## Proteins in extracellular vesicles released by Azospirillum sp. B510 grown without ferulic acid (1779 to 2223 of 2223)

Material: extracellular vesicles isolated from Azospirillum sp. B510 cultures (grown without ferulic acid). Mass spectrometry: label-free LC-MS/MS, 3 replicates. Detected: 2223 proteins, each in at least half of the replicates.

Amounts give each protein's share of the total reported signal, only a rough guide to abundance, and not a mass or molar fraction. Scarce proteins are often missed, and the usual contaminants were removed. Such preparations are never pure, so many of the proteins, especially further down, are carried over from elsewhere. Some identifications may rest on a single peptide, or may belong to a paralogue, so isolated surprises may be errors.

- AZL_004590, 2-hydroxychromene-2-carboxylate isomerase	3.8 ppm
- cfa, Cyclopropane-fatty-acyl-phospholipid synthase	3.7 ppm
- thiE, Thiamine-phosphate synthase	3.7 ppm
- TSO352_23485, DUF72 domain-containing protein	3.7 ppm
- EJ913_12730, Response regulator	3.7 ppm
- AZL_017730, N-acetyltransferase domain-containing protein	3.7 ppm
- AZL_014400, Exported protein	3.7 ppm
- FBZ83_102413, LuxR family two component transcriptional regulator	3.7 ppm
- AZL_c02400, Two-component response regulator, modulated diguanylate cyclase	3.7 ppm
- AZL_001620, Universal stress protein	3.6 ppm
- AZL_002210, Tyr recombinase domain-containing protein	3.6 ppm
- AZL_c04320, FeS_assembly_P domain-containing protein	3.6 ppm
- AZL_a04630, TRAP dicarboxylate transporter	3.6 ppm
- BN570_00990, ABC-type transport system	3.6 ppm
- AZL_004930, Dimethylmenaquinone methyltransferase	3.6 ppm
- AZL_004980, Glycolate oxidase subunit	3.6 ppm
- TSA6c_08905, 2-amino-4-hydroxy-6-hydroxymethyldihydropteridine pyrophosphokinase	3.6 ppm
- E6C72_08605, DUF177 domain-containing protein	3.5 ppm
- SAMN02982994_2562, 2,3-dihydro-2,3-dihydroxybenzoate dehydrogenase	3.5 ppm
- FBZ82_103502, 8-oxo-dGTP diphosphatase	3.5 ppm
- AZL_007150, Methyl-accepting chemotaxis protein	3.5 ppm
- AZL_010030, Flagellar basal body-associated FliL family protein	3.5 ppm
- mraW, Ribosomal RNA small subunit methyltransferase H	3.5 ppm
- chvE, Multiple sugar transport system substrate-binding protein	3.5 ppm
- truA, tRNA pseudouridine synthase A	3.5 ppm
- hisA, 1-(5-phosphoribosyl)-5-[(5-phosphoribosylamino)methylideneamino] imidazole-4-carboxamide isomerase	3.5 ppm
- EJ903_19765, Hsp33 family molecular chaperone	3.5 ppm
- FZ983_30825, AOC_like domain-containing protein	3.4 ppm
- AZL_d01660, Extracellular ligand-binding receptor	3.4 ppm
- AZOLI_1358, ABC transporter ATP-binding component	3.4 ppm
- AZL_007480, UnbV_ASPIC domain-containing protein	3.4 ppm
- VY88_27865, dTDP-4-dehydrorhamnose 3,5-epimerase	3.4 ppm
- AZOLI_p30351, Lipoprotein	3.4 ppm
- TSO5_02000, Pirin	3.4 ppm
- hypE, Hydrogenase expression/formation protein	3.4 ppm
- sp[16]	3.4 ppm
- coxL1, Carbon-monoxide dehydrogenase large subunit	3.4 ppm
- FHW79_005849, Fructose-1,6-bisphosphatase	3.3 ppm
- moaC, Cyclic pyranopterin monophosphate synthase	3.3 ppm
- AZL_f01710, HEPN domain-containing protein	3.3 ppm
- AZL_027570, protein-tyrosine-phosphatase	3.3 ppm
- AZL_027360, ATP/GTP binding protein	3.3 ppm
- AZL_a03100, Two-component response regulator	3.3 ppm
- AZL_028420, Oxidoreductase	3.2 ppm
- AZL_c02540, Multicopper oxidase type 3	3.2 ppm
- AZL_016140, LpxI family protein	3.2 ppm
- AZL_021150, Chaperone required for the assembly of the mitochondrial F1-ATPase	3.2 ppm
- CRT60_16865, Nucleotidyl transferase	3.2 ppm
- E6C67_32750, Molybdopterin molybdenumtransferase	3.2 ppm
- AZL_023720, Type II DNA modification methyltransferase	3.2 ppm
- TSO352_03410, DNA helicase	3.2 ppm
- AZL_013490, Two-component response regulator	3.2 ppm
- FZ942_24470, Amino acid ABC transporter permease	3.2 ppm
- dsbE, Cytochrome C biogenesis protein	3.2 ppm
- AZL_a05460, Transposase	3.2 ppm
- E6C72_15355, LysR family transcriptional regulator	3.2 ppm
- AZL_026800, AAA family ATPase	3.2 ppm
- FZ942_21485, CoA transferase	3.2 ppm
- FZ942_10930, Redoxin family protein	3.2 ppm
- BHW57_01920, Enoyl-CoA hydratase	3.2 ppm
- EJ913_19770, TMP_2 domain-containing protein	3.1 ppm
- FBY14_11633, Glutamate synthase (NADPH) large subunit	3.1 ppm
- E6C72_10980, GFA family protein	3.1 ppm
- TSO352_16525, Acetoacetyl-CoA synthetase	3.1 ppm
- elaA, Acyltransferase	3.1 ppm
- pdxJ, Pyridoxine 5'-phosphate synthase	3.1 ppm
- HUE56_21645, ABC transporter substrate-binding protein	3.1 ppm
- A6A40_26845, L-aspartate oxidase	3.1 ppm
- SAMN02982917_2440, Right handed beta helix region	3 ppm
- AZL_b02090, Acyl-CoA dehydrogenase	3 ppm
- EJ903_08670, Methyl-accepting chemotaxis protein	3 ppm
- nuoA, NADH-quinone oxidoreductase subunit A	3 ppm
- AZL_006150, Periplasmic binding protein	3 ppm
- SAMN02982917_3351, ATP-dependent RNA helicase SUPV3L1/SUV3	3 ppm
- htpG, Chaperone protein HtpG	3 ppm
- AZL_c05270, Glycosyl transferase, family 9	3 ppm
- AZL_e04100, Catalase	3 ppm
- AZL_013530, DUF1244 domain-containing protein	3 ppm
- FZ942_10855, Zn-dependent hydrolase	3 ppm
- sp[7]	3 ppm
- AZL_011070, RNA helicase	3 ppm
- FZ942_18445, Helix-turn-helix domain-containing protein	3 ppm
- FZ983_18625, TonB-dependent siderophore receptor	2.9 ppm
- AZL_027950, Protein	2.9 ppm
- EJ903_11985, DUF2336 domain-containing protein	2.9 ppm
- AZL_d02050, Hydrogenase expression/formation protein	2.9 ppm
- SAMN05880556_10990, Transcriptional regulator, AsnC family	2.9 ppm
- AZL_023610, Methyl-accepting chemotaxis protein	2.9 ppm
- DS837_25970, Oligoendopeptidase F	2.9 ppm
- AZL_e02010, HNHc domain-containing protein	2.9 ppm
- AZL_a00380, Glycosyl transferase	2.9 ppm
- AZL_e02650, Transcriptional regulator	2.8 ppm
- deoC, deoxyribose-phosphate aldolase	2.8 ppm
- AZL_f01040, Lipopolysaccharide transport system permease protein	2.8 ppm
- AZL_023220, ATP-binding cassette subfamily B	2.8 ppm
- D3867_05400, ABC transporter ATP-binding protein	2.8 ppm
- TSH20_30900, MFS domain-containing protein	2.8 ppm
- AZL_019470, histidine kinase	2.8 ppm
- A6A40_11270, Glutathione S-transferase	2.8 ppm
- EJ903_16620, Glycerol-3-phosphate dehydrogenase	2.7 ppm
- AZL_e02690, Metallo-beta-lactamase family protein	2.7 ppm
- E6C72_02815, Microcin C ABC transporter permease YejB	2.7 ppm
- SAMN05880556_11093, Cytochrome c	2.7 ppm
- ruvB, Holliday junction ATP-dependent DNA helicase RuvB	2.7 ppm
- cas7u, Type I-U CRISPR-associated protein Cas7	2.7 ppm
- rnhB, Ribonuclease HII	2.7 ppm
- AZL_b01420, 3-oxoacyl-[acyl-carrier-protein] reductase	2.7 ppm
- E6C72_20445, ABC transporter substrate-binding protein	2.7 ppm
- AZL_011000, PepSY domain-containing protein	2.7 ppm
- AZL_a04370, Carbon monoxide dehydrogenase subunit G	2.6 ppm
- VY88_03475, 17 kDa surface antigen	2.6 ppm
- TSA6c_31410, Taurine dioxygenase	2.6 ppm
- AZL_d01160, cAMP-binding protein	2.6 ppm
- TSO221_13670, Chromosome partitioning protein ParA	2.6 ppm
- AZL_c01190, Nitrogen regulatory protein	2.6 ppm
- FZ983_08345, PhoH family protein	2.6 ppm
- DM194_00565, Dihydrolipoyllysine-residue succinyltransferase component of 2-oxoglutarate dehydrogenase complex	2.6 ppm
- dpm1, Dolichol-phosphate mannosyltransferase	2.5 ppm
- AZL_022970, SnoaL-like domain-containing protein	2.5 ppm
- TSO352_30340, Regulator	2.5 ppm
- HUE56_25775, Aldehyde dehydrogenase family protein	2.5 ppm
- nusG, Transcription termination/antitermination protein NusG	2.5 ppm
- SAMN02982917_5625, Pyruvate, phosphate dikinase	2.5 ppm
- TSO352_22580, Dihydrofolate reductase	2.5 ppm
- AZL_002380, Hepar_II_III_N domain-containing protein	2.5 ppm
- FZ942_08795, Xanthine dehydrogenase family protein molybdopterin-binding subunit	2.5 ppm
- TSO352_24325, Epimerase	2.5 ppm
- VY88_01795, Anti-sigma factor antagonist	2.5 ppm
- TSO5_25590, Dihydrothymine dehydrogenase	2.5 ppm
- TSO352_25045, Thioredoxin reductase	2.5 ppm
- AZL_005100, Hydrolase of the HAD superfamily	2.5 ppm
- AZL_c04170, TPR_REGION domain-containing protein	2.5 ppm
- AZL_019870, TPR repeat-containing protein	2.5 ppm
- AZL_f01750, Class I SAM-dependent methyltransferase	2.5 ppm
- radA, DNA repair protein RadA	2.4 ppm
- AZL_b01400, SDR family oxidoreductase	2.4 ppm
- D3877_14605, Outer membrane lipoprotein carrier protein LolA	2.4 ppm
- D3868_30535, BMP family ABC transporter substrate-binding protein	2.4 ppm
- AZL_002630, Resolvase	2.4 ppm
- FZ029_28290, Alpha-hydroxy-acid oxidizing protein	2.4 ppm
- AZL_012460, Protein	2.4 ppm
- moaA, GTP 3',8-cyclase	2.4 ppm
- TSO352_20620, Phosphofructokinase	2.4 ppm
- FZ983_00775, NYN domain-containing protein	2.4 ppm
- uvrC, UvrABC system protein C	2.4 ppm
- otsA, Trehalose-6-phosphate synthase	2.3 ppm
- TSH64_19695, 3-demethylubiquinone-9 3-methyltransferase	2.3 ppm
- AZL_002540, TYR_PHOSPHATASE_2 domain-containing protein	2.3 ppm
- AZL_f01590, ATP-binding cassette subfamily B	2.3 ppm
- FZ029_03360, Peptidoglycan DD-metalloendopeptidase family protein	2.3 ppm
- AZL_d03800, ACT domain-containing protein	2.3 ppm
- A6A40_01510, Pentapeptide repeat-containing protein	2.3 ppm
- sppA, Protease 4	2.3 ppm
- smf, DNA processing protein	2.3 ppm
- EJ903_13895, Transporter substrate-binding domain-containing protein	2.3 ppm
- AZL_005390, Lytic murein transglycosylase	2.3 ppm
- rnpA, Ribonuclease P protein component	2.3 ppm
- CHT98_13810, DUF4065 domain-containing protein	2.3 ppm
- DM194_20465, Response regulator	2.3 ppm
- FZ983_02810, YbjN domain-containing protein	2.3 ppm
- AZL_a01140, Transcriptional regulator	2.3 ppm
- AZL_007820, Iron complex transport system substrate-binding protein	2.2 ppm
- HUE56_06965, Lipoprotein	2.2 ppm
- AZL_d01380, HTH-type transcriptional regulator	2.2 ppm
- FH063_000970, PNPLA domain-containing protein	2.2 ppm
- AZL_e03540, Oxidoreductase	2.2 ppm
- TSH20_26775, Acetyltransferase	2.2 ppm
- AZL_015500, 3-oxoacyl-[acyl-carrier-protein] reductase	2.2 ppm
- E6C72_27195, UPF0225 protein E6C72_27195	2.2 ppm
- FZ942_05620, Choline ABC transporter substrate-binding protein	2.2 ppm
- CRT60_08230, Oxidoreductase	2.2 ppm
- E6C72_28635, 2-keto-4-pentenoate hydratase	2.2 ppm
- betI, HTH-type transcriptional regulator BetI	2.2 ppm
- VY88_30410, Sugar ABC transporter substrate-binding protein	2.2 ppm
- AZL_004290, DUF2384 domain-containing protein	2.2 ppm
- AZL_001800, Transposase	2.2 ppm
- AZL_a10640, Efflux transporter RND family, MFP subunit	2.2 ppm
- AZL_019100, Transposase	2.2 ppm
- DM194_05080, Bifunctional adenosylcobalamin biosynthesis protein	2.1 ppm
- tpiA, Triosephosphate isomerase	2.1 ppm
- SAMN02982994_4149, Two-component sensor histidine kinase, contains HisKA and HATPase domains	2.1 ppm
- AZL_c00610, ATPase_AAA_core domain-containing protein	2.1 ppm
- AZL_d04340, Isochorismatase domain-containing protein	2.1 ppm
- ureG, Urease accessory protein UreG	2.1 ppm
- A6A40_28035, Glycosyltransferase	2.1 ppm
- AZL_d00810, Glycoside hydrolase	2.1 ppm
- VY88_16655, Acetoin utilization protein	2.1 ppm
- HUE56_22235, Patatin-like phospholipase family protein	2.1 ppm
- plsC, 1-acyl-sn-glycerol-3-phosphate acyltransferase	2.1 ppm
- E6C72_06470, Lytic transglycosylase domain-containing protein	2.1 ppm
- TSO352_17320, ABC transporter permease	2.1 ppm
- AZL_a02090, Tad domain-containing protein	2.1 ppm
- DEW08_24300, histidine kinase	2 ppm
- EJ903_04835, Transcriptional regulator	2 ppm
- AZL_b04650, PS_pyruv_trans domain-containing protein	2 ppm
- AZL_a01080, 2OG-Fe(II) oxygenase family protein	2 ppm
- HUE56_21285, FAD-binding protein	2 ppm
- HUE56_21235, Flagellar biosynthesis protein FlgJ	2 ppm
- AZL_023170, Glutathionylspermidine synthase	2 ppm
- TSO221_15755, DUF148 domain-containing protein	2 ppm
- DM194_10390, Alanyl-tRNA synthetase	2 ppm
- FBZ82_105372, Acyl-CoA thioesterase-1	1.9 ppm
- cobC, threonine-phosphate decarboxylase	1.9 ppm
- cbiP, Cobyric acid synthase	1.9 ppm
- FZ942_08100, Methyltransferase	1.9 ppm
- pdxA, 4-hydroxythreonine-4-phosphate dehydrogenase	1.9 ppm
- AZL_018230, Lipolytic enzyme	1.9 ppm
- FZ029_31415, Nucleoside diphosphate kinase regulator	1.9 ppm
- AZL_012870, Calcium-binding protein	1.9 ppm
- AZL_f01400, FAD-dependent oxidoreductase	1.9 ppm
- penP, Beta-lactamase	1.9 ppm
- AZL_b02600, Rhodanese domain protein	1.9 ppm
- AZL_017600, histidine kinase	1.8 ppm
- AZL_b03780, HTH gntR-type domain-containing protein	1.8 ppm
- AZL_010000, Methyl-accepting chemotaxis protein	1.8 ppm
- AZL_028910, Protoporphyrinogen IX oxidase	1.8 ppm
- TSO352_06160, DUF2232 domain-containing protein	1.8 ppm
- TSH20_20235, Transcriptional regulator	1.8 ppm
- AZL_006790, DUF1329 domain-containing protein	1.8 ppm
- dgoK, 2-dehydro-3-deoxygalactonokinase	1.8 ppm
- greA, Transcription elongation factor GreA	1.8 ppm
- CRT60_11480, Calcium-binding protein	1.8 ppm
- AZL_014840, CHAD domain-containing protein	1.8 ppm
- AZL_a04480, SPOR domain-containing protein	1.8 ppm
- VY88_04805, NAD-dependent dehydratase	1.8 ppm
- aspA, Aspartate ammonia-lyase	1.8 ppm
- AZL_025150, Glutamyl-tRNA synthetase	1.8 ppm
- D3877_18350, Putative glutamate--cysteine ligase 2	1.7 ppm
- hutH, Histidine ammonia-lyase	1.7 ppm
- HUE56_06650, SDR family oxidoreductase	1.7 ppm
- DEW08_14450, Diguanylate cyclase	1.7 ppm
- TSH64_12120, 3-oxoacyl-ACP synthase	1.7 ppm
- speG, Diamine N-acetyltransferase	1.7 ppm
- ABAZ39_02415, Disulfide bond formation protein	1.7 ppm
- TSH64_13515, Haloacid dehalogenase	1.7 ppm
- AZL_b05580, Alkanesulfonate monooxygenase	1.7 ppm
- AZL_f01150, 4Fe-4S ferredoxin-type domain-containing protein	1.7 ppm
- FZ942_31290, Thiamine pyrophosphate-requiring protein	1.7 ppm
- AZL_b02550, Extracellular solute-binding	1.7 ppm
- AZL_014260, Transglutaminase-like protein	1.7 ppm
- E6C72_05435, RHH_4 domain-containing protein	1.7 ppm
- CRT60_19910, Regulatory protein RecX	1.7 ppm
- FZ983_10430, DUF2066 domain-containing protein	1.7 ppm
- AZL_b00320, Transcriptional regulator	1.7 ppm
- AZL_b01410, Tropine dehydrogenase	1.7 ppm
- AZL_016650, Two-component response regulator modulated CheB methylesterase	1.6 ppm
- AZL_026840, Peptide/nickel transport system substrate-binding protein	1.6 ppm
- queA, S-adenosylmethionine:tRNA ribosyltransferase-isomerase	1.6 ppm
- DEW08_17945, Adenylate/guanylate cyclase domain-containing protein	1.6 ppm
- AZL_011730, LPS export ABC transporter permease LptG	1.6 ppm
- VY88_19520, Acetyl-CoA:acetoacetyl-CoA transferase subunit alpha	1.6 ppm
- TSO352_28150, Capsid protein	1.6 ppm
- DM194_22990, Sugar kinase	1.6 ppm
- TSH64_31790, Phosphate ABC transporter substrate-binding protein	1.6 ppm
- AZL_016690, Methyl-accepting chemotaxis protein	1.6 ppm
- bacA, Undecaprenyl-diphosphatase	1.6 ppm
- recR, Recombination protein RecR	1.6 ppm
- AZL_000880, Polyhydroxyalkanoic acid synthase	1.6 ppm
- pcaH, Protocatechuate 3,4-dioxygenase, beta subunit	1.6 ppm
- AZL_017230, Flagellar basal body protein	1.5 ppm
- AZL_e02100, ABC-type phosphate transport system	1.5 ppm
- AZL_002030, Translin	1.5 ppm
- E6C67_04080, histidine kinase	1.5 ppm
- VY88_06705, Inner membrane protein	1.5 ppm
- DEW08_11475, SIR2 family protein	1.5 ppm
- TSH64_22755, Quercetin 2,3-dioxygenase	1.5 ppm
- cheD, Probable chemoreceptor glutamine deamidase CheD	1.5 ppm
- AZL_d04760, DUF4148 domain-containing protein	1.5 ppm
- VY88_18575, Pentapeptide repeat-containing protein	1.5 ppm
- FHW79_001781, cysteine desulfurase	1.5 ppm
- hisE, Phosphoribosyl-ATP pyrophosphatase	1.5 ppm
- AZL_c02360, Methyltransferase	1.5 ppm
- AZL_c01270, DNA-binding two-component response regulator	1.5 ppm
- TSA6c_24380, ATP synthase protein I	1.5 ppm
- rluD, Pseudouridine synthase	1.5 ppm
- EJ913_20030, Acetoacetate--CoA ligase	1.5 ppm
- SAMN02982917_4909, Enoyl-CoA hydratase/carnithine racemase	1.5 ppm
- AZL_012520, Surface antigen	1.4 ppm
- FBY14_109191, L-glutamine synthetase	1.4 ppm
- TSO352_24750, Single-stranded-DNA-specific exonuclease RecJ	1.4 ppm
- CHT98_07260, TPR_REGION domain-containing protein	1.4 ppm
- AZL_a06610, Glycosyltransferase	1.4 ppm
- E6C72_17815, Transporter substrate-binding domain-containing protein	1.4 ppm
- AZL_001440, MOSC domain-containing protein	1.4 ppm
- AZL_c00080, N-formimino-L-glutamate deiminase	1.4 ppm
- AZL_b05890, HTH lysR-type domain-containing protein	1.4 ppm
- AZL_024390, EVE domain-containing protein	1.4 ppm
- HUE56_21325, DUF882 domain-containing protein	1.4 ppm
- D3869_07475, SEC-C motif-containing protein	1.4 ppm
- TSA6c_19845, Chromosome partitioning protein	1.3 ppm
- AZL_003850, TRAP transporter solute receptor	1.3 ppm
- FZ983_18610, ABC transporter substrate-binding protein	1.3 ppm
- FH063_000019, Histidine kinase domain-containing protein	1.3 ppm
- AZL_e02070, SUFU domain-containing protein	1.3 ppm
- SAMN02982994_3773, Restriction system protein	1.3 ppm
- HUE56_27375, DDE_Tnp_Tn3 domain-containing protein	1.3 ppm
- tsaB, N(6)-L-threonylcarbamoyladenine synthase	1.3 ppm
- TSO221_25730, ABC transporter ATP-binding protein	1.3 ppm
- TSH58p_28185, FAD-dependent oxidoreductase	1.3 ppm
- AZL_b02370, Transcriptional regulator	1.3 ppm
- TSO352_05385, ABC transporter substrate-binding protein	1.3 ppm
- D3877_09910, Branched-chain amino acid ABC transporter substrate-binding protein	1.3 ppm
- CRT60_33640, DNA polymerase III subunit delta	1.3 ppm
- TSA6c_31355, Membrane fusion protein (MFP) family protein	1.3 ppm
- TSO221_12445, AAA family ATPase	1.3 ppm
- D3877_22390, ABC transporter permease	1.3 ppm
- EJ913_03595, TetR/AcrR family transcriptional regulator	1.3 ppm
- TSH20_03085, Antitoxin	1.3 ppm
- FZ029_12170, LysR family transcriptional regulator	1.3 ppm
- hldE, Bifunctional protein HldE	1.3 ppm
- DS837_12515, Fe-S cluster assembly protein SufB	1.3 ppm
- CRT60_34820, Translocase	1.2 ppm
- TSH64_29550, uroporphyrinogen-III C-methyltransferase	1.2 ppm
- ordL, Gamma-glutamylputrescine oxidase	1.2 ppm
- TSO352_17245, Alpha-1,4 glucan phosphorylase	1.2 ppm
- DEW08_12790, Carbon monoxide dehydrogenase	1.2 ppm
- TSA6c_06165, Lysine 2,3-aminomutase	1.2 ppm
- FBZ82_101544, Prephenate dehydrogenase	1.2 ppm
- TSO5_26875, Lytic murein transglycosylase	1.2 ppm
- HUE56_21095, N-acetylmuramoyl-L-alanine amidase	1.2 ppm
- groES, Co-chaperonin GroES	1.2 ppm
- phoL, Phosphate starvation-inducible protein PhoH and related proteins	1.2 ppm
- TSO352_08850, Carnitine dehydratase	1.2 ppm
- mepA, Penicillin-insensitive murein endopeptidase	1.2 ppm
- phoH, Phosphate starvation-inducible protein PhoH	1.2 ppm
- nadD, Probable nicotinate-nucleotide adenylyltransferase	1.2 ppm
- AZL_f01690, TPR_REGION domain-containing protein	1.2 ppm
- FZ942_09735, TetR/AcrR family transcriptional regulator	1.2 ppm
- ispZ, Inner membrane-spanning protein YciB	1.2 ppm
- D3867_04560, Amino acid adenylation domain-containing protein	1.2 ppm
- E6C72_21110, Chemotaxis protein	1.1 ppm
- SAMN02982994_4983, Deoxyguanosinetriphosphate triphosphohydrolase-like protein	1.1 ppm
- TSO5_10020, DNA gyrase inhibitor YacG	1.1 ppm
- AZL_004110, DUF5129 domain-containing protein	1.1 ppm
- A6A40_28460, aldehyde dehydrogenase (NAD(+))	1.1 ppm
- SAMN02982994_0060, Right handed beta helix region	1.1 ppm
- FBZ83_11685, Phosphomannomutase	1.1 ppm
- SAMN02982917_3246, Transglutaminase-like enzyme, putative cysteine protease	1.1 ppm
- A6A40_08495, PORR domain-containing protein	1.1 ppm
- AZL_004410, Methyltransferase	1.1 ppm
- AZL_027320, Phenol degradation protein meta	1.1 ppm
- gmhB, D,D-heptose 1,7-bisphosphate phosphatase	1.1 ppm
- bamA, Outer membrane protein assembly factor BamA	1.1 ppm
- AZL_010700, Transcriptional regulator	1.1 ppm
- mce, Methylmalonyl-CoA epimerase	1.1 ppm
- aat, Leucyl/phenylalanyl-tRNA--protein transferase	1.1 ppm
- odhB, Dihydrolipoyllysine-residue succinyltransferase component of 2-oxoglutarate dehydrogenase complex	1.1 ppm
- FBZ83_105110, Winged helix-turn-helix DNA-binding protein	1.1 ppm
- AZL_a09020, Glycosyltransferase family 1 protein	1.1 ppm
- AZL_010510, DUF922 domain-containing protein	1 ppm
- FZ983_33880, Flagellin	1 ppm
- EJ903_14900, LacI family DNA-binding transcriptional regulator	1 ppm
- mobA, Molybdenum cofactor guanylyltransferase	1 ppm
- FZ983_09600, SciE type virulence protein	1 ppm
- AZL_e02000, histidine kinase	1 ppm
- TSO352_20360, Glycosyl transferase family 2	1 ppm
- AZL_012680, histidine kinase	1 ppm
- E6C67_14810, Tetratricopeptide repeat protein	1 ppm
- TSH64_33430, Chromosome partitioning protein	1 ppm
- rlmJ, Ribosomal RNA large subunit methyltransferase J	1 ppm
- AZL_022330, Methyltransferase	1 ppm
- FZ983_06895, Amino acid ABC transporter substrate-binding protein	1 ppm
- AZL_f01100, Glycosyltransferase	1 ppm
- A6A40_28560, PTS fructose transporter subunit EIIBC	1 ppm
- AZL_010600, Anti-sigma factor RsiW	1 ppm
- AZL_c02180, HTH tetR-type domain-containing protein	0.99 ppm
- SAMN02982917_4502, Squalene synthase HpnC	0.98 ppm
- TSO352_02000, Lipoprotein	0.98 ppm
- rnc, Ribonuclease 3	0.98 ppm
- AZL_c00850, ATP-binding cassette transporter	0.98 ppm
- AZL_a08670, Signal peptide protein	0.94 ppm
- DEW08_06440, PAC domain-containing protein	0.94 ppm
- HUE56_04125, DUF3369 domain-containing protein	0.93 ppm
- ruvC, Crossover junction endodeoxyribonuclease RuvC	0.93 ppm
- D3868_13480, Re/Si-specific NAD(P)(+) transhydrogenase subunit alpha	0.92 ppm
- VY88_03940, 2Fe-2S ferredoxin	0.91 ppm
- CRT60_27320, Accessory factor UbiK family protein	0.9 ppm
- rnb, Ribonuclease R	0.9 ppm
- AZL_f00270, Rieske (2Fe-2S) domain protein	0.9 ppm
- gcvT, aminomethyltransferase	0.9 ppm
- AZL_c03610, Antibiotic transport system ATP-binding protein	0.9 ppm
- AZL_e02290, Methyl-accepting chemotaxis protein	0.89 ppm
- AZL_c05060, Glucose-methanol-choline oxidoreductase	0.88 ppm
- SAMN02982994_4277, Capsid protein	0.88 ppm
- AZL_006450, Restriction endonuclease BglII	0.88 ppm
- AZL_001950, DUF1232 domain-containing protein	0.86 ppm
- SAMN02982917_4967, Predicted O-linked N-acetylglucosamine transferase, SPINDLY family	0.85 ppm
- VY88_24135, Flagellar basal body protein	0.85 ppm
- kynU, Kynureninase	0.83 ppm
- FZ942_27300, SDR family oxidoreductase	0.83 ppm
- AZL_b00150, Beta-lactamase	0.83 ppm
- lptC, LPS export ABC transporter periplasmic protein LptC	0.83 ppm
- AZL_c02250, Carbon-monoxide dehydrogenase small subunit	0.82 ppm
- AZL_b01700, Universal stress protein UspA-like nucleotide-binding protein	0.81 ppm
- AZL_a06550, AMP-binding domain-containing protein	0.79 ppm
- HUE56_10250, ABC transporter permease	0.79 ppm
- A6A40_19110, ABC transporter substrate-binding protein	0.77 ppm
- phrB, Deoxyribodipyrimidine photo-lyase	0.77 ppm
- recF, DNA replication and repair protein RecF	0.76 ppm
- TSH20_09170, Nitrogen fixation protein FixG	0.76 ppm
- FZ942_31405, Glycosyl transferase	0.75 ppm
- AZL_025560, Chromosome partitioning protein	0.75 ppm
- TSO352_28235, Phenylacetic acid degradation protein PaaY	0.74 ppm
- AZL_022180, Glycosyl transferase	0.74 ppm
- A6A40_02625, Flagellin	0.74 ppm
- DM194_22095, Amidase	0.73 ppm
- AZL_e02890, histidine kinase	0.72 ppm
- DM194_10445, tRNA-uridine aminocarboxypropyltransferase	0.72 ppm
- AZL_d03210, Transcriptional regulator	0.71 ppm
- AZL_a00020, Plasmid replication initiator protein	0.7 ppm
- cox11, Cytochrome c oxidase assembly protein CtaG	0.69 ppm
- AZL_d01960, Phosphatidic acid phosphatase	0.65 ppm
- EJ913_15905, nicotinate-nucleotide diphosphorylase (carboxylating)	0.64 ppm
- FHW79_005541, Glyceraldehyde-3-phosphate dehydrogenase	0.62 ppm
- E6C72_14465, Phosphodiesterase	0.62 ppm
- TSH64_21910, Peptidase	0.62 ppm
- AZL_018250, Zinc/iron-chelating domain-containing protein	0.61 ppm
- AZL_007520, Dipeptide epimerase	0.61 ppm
- HUE56_22010, ABC transporter ATP-binding protein	0.61 ppm
- AZL_d03830, FRG domain-containing protein	0.57 ppm
- AZL_013430, Acyl-homoserine lactone acylase	0.56 ppm
- atpE, ATP synthase subunit c	0.55 ppm
- AZL_c04160, Putative ribosomal RNA adenine methylase transferase	0.52 ppm
- AZL_a02380, TPR repeat-containing protein	0.5 ppm
- TSO5_21025, Cell shape-determining protein MreC	0.49 ppm
- CRT60_22180, Alpha/beta hydrolase	0.48 ppm
- A6A40_05615, aminomethyltransferase	0.47 ppm
- BN554_01200, TSP_NTD domain-containing protein	0.47 ppm
- TSO221_03020, Hyphothetical protein	0.46 ppm
- AZOLI_2366, DUF5610 domain-containing protein	0.43 ppm
- E6C67_24200, Response regulator transcription factor	0.42 ppm
- AZL_a02840, Diheme cytochrome C	0.42 ppm
- AZL_017940, Methylase	0.41 ppm
- AZL_e02300, DUF2076 domain-containing protein	0.41 ppm
- AZL_b02040, Thiolase	0.4 ppm
- pcaB, 3-carboxy-cis,cis-muconate cycloisomerase	0.4 ppm
- FZ983_13790, Alpha/beta hydrolase	0.37 ppm
- FZ029_01925, Diguanylate cyclase	0.32 ppm
- EJ903_24025, mannose-1-phosphate guanylyltransferase	0.31 ppm
- AZL_a08070, EAL domain-containing protein	0.31 ppm
- TSH20_01675, YbjN domain-containing protein	0.26 ppm
- scrK, Fructokinase	0.19 ppm
- FZ029_12900, chorismate mutase	0.16 ppm
- AZL_b02540, Sulfonate monooxygenase	0.15 ppm
- raiA, Ribosome hibernation promoting factor	0.013 ppm